# Escherichia coli kbl 2-amino-3-ketobutyrate coenzyme A ligase

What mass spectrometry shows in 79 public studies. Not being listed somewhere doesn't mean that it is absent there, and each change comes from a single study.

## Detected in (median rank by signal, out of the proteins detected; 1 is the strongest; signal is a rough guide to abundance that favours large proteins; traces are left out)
- cultured cells (Escherichia coli with Piromyces finnis)	no. 110 of 1600 (1 study)
- cultured cells (Escherichia coli with Escherichia virus T7)	no. 320 of 2700 (1 study)
- biofilm	no. 290 of 2100 (2 studies, 240 to 330)
- cultured cells	no. 270 of 1700 (63 studies, middle half 210 to 320)
- adhered cells	no. 220 of 1000 (1 study)
- cultured cells (Escherichia coli with Escherichia phage hildybeyeler)	no. 400 of 2400 (1 study)
- cultured cells (Escherichia coli with Eggerthella lenta)	no. 360 of 1300 (1 study)
- SNU-C5 cells (Homo sapiens with Escherichia coli)	no. 4900 of 9100 (1 study)

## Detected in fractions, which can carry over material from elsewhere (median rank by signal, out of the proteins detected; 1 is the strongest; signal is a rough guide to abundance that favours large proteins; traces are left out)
- cultured cells, outer membrane	no. 110 of 400 (1 study)
- cultured cells, insoluble fraction	no. 230 of 1100 (3 studies, 120 to 370)
- cultured cells, Tris-soluble fraction	no. 230 of 830 (1 study)
- cultured cells, 20S particles	no. 320 of 1100 (1 study)
- cultured cells, soluble high molecular weight fraction	no. 510 of 1800 (1 study)

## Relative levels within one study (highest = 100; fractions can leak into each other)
- fractions of cultured cells: Tris-soluble fraction 100

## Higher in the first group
- editing-deficient IleRS vs wild-type IleRS, both with clpB deletion and norvaline added — Escherichia coli K-12 cells — 1.6-fold (n=4)
- valine added vs no addition, editing-deficient IleRS with clpB deletion — Escherichia coli K-12 cells — 1.6-fold (n=4)
- norvaline added vs no addition, editing-deficient IleRS with clpB deletion — Escherichia coli K-12 cells — 4.9-fold (n=4)
- valine added vs no addition, editing-deficient IleRS — Escherichia coli K-12 cells — 1.7-fold (n=4)
- norvaline added vs no addition, editing-deficient IleRS — Escherichia coli K-12 cells — 5.6-fold (n=4)
- exponential phase vs lag phase — Escherichia coli K-12 DH5α cells grown in M9LB medium — 1.5-fold (n=3)
- exponential phase vs lag phase — OOPS interphase (protein-RNA adducts) from UV-cross-linked Escherichia coli K-12 DH5α cells grown in M9LB medium — 1.4-fold (n=3)
- glucose plus casamino acids vs glucose only, wild type — Escherichia coli BW25113 cells grown in M9 minimal medium — 87-fold (n=3)
- glucose plus casamino acids vs glucose only, argR deletion — Escherichia coli BW25113 cells grown in M9 minimal medium — 32-fold (n=3)
- glucose plus casamino acids vs glucose only, strain LY177 — Escherichia coli cells grown in M9 minimal medium — 30-fold (n=3)
- tolC ybjP double deletion vs wild type, exponential phase — Escherichia coli BW25113 cells grown in Mueller Hinton broth, exponential phase — 1.9-fold (n=3)
- Resc4 expression vs natural metC expression — soluble fraction of E. coli delta metC cells grown in minimal medium to stationary phase — 2.3-fold (n=3)
- EPEC-0 infection (2 h) vs uninfected — human SNU-C5 colorectal cancer cells — 4.2-fold (n=2)
- EPEC-1 infection (2 h) vs uninfected — human SNU-C5 colorectal cancer cells — 19-fold (n=2)
- EPEC-2 infection (2 h) vs uninfected — human SNU-C5 colorectal cancer cells — 17-fold (n=2)
- EPEC-1 TirAA infection (2 h) vs uninfected — human SNU-C5 colorectal cancer cells — 22-fold (n=2)

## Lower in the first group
- aerobic vs anaerobic growth, wild type — Escherichia coli K-12 MG1655 cells grown in MOPS glucose minimal medium — 1.6-fold (n=3)
- miaA deletion vs wild type — extraintestinal pathogenic Escherichia coli strain UTI89 grown in LB to mid-log phase — 1.5-fold (n=3)
- early stationary phase vs exponential phase — OOPS interphase (protein-RNA adducts) from UV-cross-linked Escherichia coli K-12 DH5α cells grown in M9LB medium — 1.4-fold (n=3)
- nitroxoline-resistant mutant M10 vs wild type — Escherichia coli ATCC 25922 grown to early stationary phase in Mueller-Hinton broth — 1.7-fold (n=4)

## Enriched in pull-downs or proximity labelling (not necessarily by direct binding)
- PL7 probe enrichment vs DMSO — probe-labelled proteins enriched from live Escherichia coli K12 ΔpdxJ cells — 4.9-fold (n=3)
- phosphohistidine analog probe pull-down vs methyl control probe pull-down — photoaffinity probe streptavidin pull-downs from Escherichia coli K-12 lysate — 2.4-fold (n=3)
- Resc4 pull-down vs column without bait — soluble lysate of Escherichia coli on Ni-NTA columns — quantified only in Resc4 bait (n=2)

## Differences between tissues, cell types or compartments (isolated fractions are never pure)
- Tris/Triton X-100-soluble fraction vs Tris-soluble fraction — Escherichia coli K-12 MG1655 cells grown in LB to early stationary phase — quantified only in Tris-soluble (n=3)
- outer membrane vesicles vs parent whole bacteria — Escherichia coli cultured cells — 25-fold lower (n=3)